**Glutamyl-Alanine**

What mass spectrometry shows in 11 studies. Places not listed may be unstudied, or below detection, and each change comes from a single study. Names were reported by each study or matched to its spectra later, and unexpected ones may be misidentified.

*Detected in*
  L1 larva (Caenorhabditis elegans) [1 study]
  cultured cells (Eggerthella lenta) [1 study]
  cultured cells (Fusobacterium nucleatum) [1 study]
  prostate (Homo sapiens) [1 study]
  jejunum lumen (Homo sapiens) [1 study]
  feces (Homo sapiens) [1 study]
  podocytes (Mus musculus) [1 study]
  cecal contents (Mus musculus) [1 study]
  cecal contents (Mus musculus with Eggerthella lenta) [1 study]
  large intestine contents (Mus musculus) [1 study]
  large intestine contents (Mus musculus with Eggerthella lenta) [1 study]
  small intestine contents (Mus musculus) [1 study]
  small intestine contents (Mus musculus with Eggerthella lenta) [1 study]
  blood plasma (Mus musculus) [1 study]
  blood serum (Mus musculus) [1 study]
  feces (Mus musculus) [1 study]
  liver (Rattus norvegicus) [1 study]
  small intestine lumen (microbial community with Homo sapiens) [1 study]
  stool (microbial community with Homo sapiens) [1 study]

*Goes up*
  age 2 months vs birth — feces of infants and young children — 3.9x (n=40)
  age 6 months vs birth — feces of infants and young children — 4.8x (n=40)
  age 24 months vs birth — feces of infants and young children — 8.7x (n=40)
  grain-based chow vs low-fiber purified diet, both with anti-PD-1 — feces of female C57BL/6J mice bearing subcutaneous tumors — 3.5x (n=6)
  high-cellulose purified diet with 8% inulin vs low-fiber purified diet, both with anti-PD-1 — feces of female C57BL/6J mice bearing subcutaneous tumors — 3.1x (n=6)

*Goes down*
  Tug1 knockdown vs pLKO control — differentiated mouse podocyte cell line cells — 1.9x (n=3)